**Tb927.6.600 – CCR4-associated factor 1, Trypanosoma brucei**

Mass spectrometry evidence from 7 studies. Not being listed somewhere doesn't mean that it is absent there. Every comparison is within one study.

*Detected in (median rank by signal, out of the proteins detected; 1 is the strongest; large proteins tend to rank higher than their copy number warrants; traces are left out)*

cultured cells  #880 of 3700 (4 studies, 820 to 950)
bloodstream form  #1000 of 3900 (1 study)

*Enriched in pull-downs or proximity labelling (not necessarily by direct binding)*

Y14-TurboID pull-down vs parental control, in streptavidin pull-downs from soluble fraction of Trypanosoma brucei procyclic cells: quantified only in Y14 (n=2)
ALPH1-TurboID (endogenous) vs parental cells without TurboID, in streptavidin pull-downs from procyclic Trypanosoma brucei cells: quantified only in ALPH1 endogenous (n=2)